## Eukaryotic translation initiation factor 5 (eIF5) in Drosophila melanogaster

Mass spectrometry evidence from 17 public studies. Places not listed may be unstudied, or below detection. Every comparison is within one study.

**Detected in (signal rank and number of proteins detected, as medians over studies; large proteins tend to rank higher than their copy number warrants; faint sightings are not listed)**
- embryo  rank 350 of 1600 (1 study)
- preblastoderm embryo extract  rank 440 of 2500 (1 study)
- S2R+ cells  rank 690 of 4200 (1 study)
- prepupa  rank 1300 of 6900 (1 study)
- S2 cells  rank 640 of 1400 (1 study)
- S2 cells (Drosophila melanogaster with Cricket paralysis virus)  rank 650 of 1400 (1 study)
- midgut  rank 900 of 1900 (2 studies, 820 to 980)
- testis  rank 1600 of 5700 (1 study)
- larva  rank 1800 of 5100 (2 studies, 1700 to 1900)
- whole body  rank 1900 of 4900 (2 studies, 1200 to 2600)
- head  rank 2000 of 4600 (4 studies, 650 to 2300)

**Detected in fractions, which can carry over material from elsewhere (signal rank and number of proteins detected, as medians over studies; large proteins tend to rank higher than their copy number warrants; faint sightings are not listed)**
- L2-4 cells, final pellet  rank 200 of 3300 (1 study)
- Kc167 cells, nucleus  rank 670 of 3600 (1 study)
- L2-4 cells, chromatin  rank 660 of 3400 (1 study)
- L2-4 cells, cytoplasm  rank 820 of 3300 (1 study)
- L2-4 cells, soluble nuclear extract  rank 910 of 3800 (1 study)
- L2-4 cells, membranes  rank 1000 of 3900 (1 study)

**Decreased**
- POLγ exonuclease-deficient mtDNA mutator vs tamas wild-type control [fat body of third instar Drosophila melanogaster larvae]: 1.5-fold (n=4)

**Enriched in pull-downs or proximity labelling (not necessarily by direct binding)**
- cytosolic V5-TurboID vs lacZ without TurboID [NeutrAvidin pull-downs of biotinylated proteins from fat body of Drosophila melanogaster larvae 0 h after wing imaginal disc ablation]: 8.2-fold (n=3)